# Arabidopsis thaliana L-2-hydroxyglutarate dehydrogenase, mitochondrial (L2HGDH) [Q9LES4]

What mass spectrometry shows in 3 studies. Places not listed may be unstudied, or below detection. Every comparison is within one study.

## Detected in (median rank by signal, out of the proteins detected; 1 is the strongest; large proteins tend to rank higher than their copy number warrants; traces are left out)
- whole plant: no. 3400 of 10000 (1 study)
- seedling: no. 4000 of 6100 (1 study)

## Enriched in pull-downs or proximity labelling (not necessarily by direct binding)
- MTF BirA mitochondrial pull-down vs wild-type control pull-down — streptavidin pull-downs of mitochondria from Arabidopsis thaliana root cell cultures — 3.7× (n=3)
- mRACE pull-down of MTF-labelled mitochondria vs wild-type negative control, root cultures — mRACE affinity purifications from Arabidopsis thaliana root cultures — 5× (n=3)